**ugt-13 – UDP-GlucuronosylTransferase, Caenorhabditis elegans**

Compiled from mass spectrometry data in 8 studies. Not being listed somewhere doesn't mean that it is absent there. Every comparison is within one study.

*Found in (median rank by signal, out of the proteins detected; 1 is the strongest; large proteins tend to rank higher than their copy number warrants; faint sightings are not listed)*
  young adult	#2200 of 4900 (1 study)
  whole animal	#2900 of 5500 (2 studies, 2600 to 3100)
  whole body	#2800 of 5100 (2 studies, 2200 to 3400)
  whole organism	#3000 of 4500 (1 study)

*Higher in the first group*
  whole adult C. elegans worms; day 15 vs day 1 of adulthood, wild type: 1.9× (n=4)
  whole adult Caenorhabditis elegans worms fed E. coli HT115; tif-1A RNAi vs control RNAi at adult day 12: 1.6× (n=5)
  1-day-old adult Caenorhabditis elegans wild-type worms; cisplatin (300 ug/ml, 6 h) vs untreated: 1.6× (n=4)

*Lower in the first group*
  whole adult C. elegans worms; daf-2(e1370) vs wild type, both at day 15 of adulthood: 3.6× (n=4)
  whole adult Caenorhabditis elegans worms fed E. coli HT115; adult day 12 vs adult day 2, both control RNAi: 1.7× (n=5)